JSRP1, Junctional sarcoplasmic reticulum protein 1 in Bos taurus

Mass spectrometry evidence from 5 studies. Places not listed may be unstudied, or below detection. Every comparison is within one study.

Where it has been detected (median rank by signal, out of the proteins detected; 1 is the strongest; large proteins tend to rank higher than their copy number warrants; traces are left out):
  skeletal muscle; #280 of 580 (2 studies, 150 to 410)
  longissimus thoracis muscle; #310 of 600 (1 study)
  testis; #840 of 4400 (1 study)

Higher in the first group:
  primary bovine myoblast lines derived from skeletal muscle and expanded in culture; conventional differentiation medium vs undifferentiated myoblasts in myoblast medium: 2x (n=2)